Effect of the TDO2/IDO1 inhibitor AT-0174 on tryptophan metabolites in medium of human BT549 breast cancer cells in suspension

TDO2 and IDO1 are two unrelated enzymes that catalyse the first step of tryptophan breakdown, converting tryptophan into N-formylkynurenine, which is then converted to kynurenine. AT-0174 is a tryptophan-mimetic compound that blocks both enzymes. BT549 triple-negative breast cancer cells grown in forced suspension were treated with 10 µM AT-0174 or with DMSO vehicle for 48 hours, and metabolites in the conditioned medium were compared.

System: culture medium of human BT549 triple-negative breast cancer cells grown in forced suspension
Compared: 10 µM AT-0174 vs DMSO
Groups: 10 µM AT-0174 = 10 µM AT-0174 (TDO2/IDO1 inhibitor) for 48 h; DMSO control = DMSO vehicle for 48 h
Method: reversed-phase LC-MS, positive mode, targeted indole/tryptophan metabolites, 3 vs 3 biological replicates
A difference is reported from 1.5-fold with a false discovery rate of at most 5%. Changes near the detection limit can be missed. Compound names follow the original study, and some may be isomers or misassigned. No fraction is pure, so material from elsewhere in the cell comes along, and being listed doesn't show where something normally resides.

Of 17 compounds compared, none was higher and 1 lower in “10 µM AT-0174” than in “DMSO control”.

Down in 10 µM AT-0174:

| compound | fold change |
| --- | --- |
| N-Formylkynurenine | 4.4× |

N-formylkynurenine, the direct product of TDO2 and IDO1, is lower in medium from treated cells, as expected if the first step of tryptophan catabolism is blocked. A lower dose of AT-0174 and the selective TDO2 inhibitor 680C91 shift this metabolite in the same direction.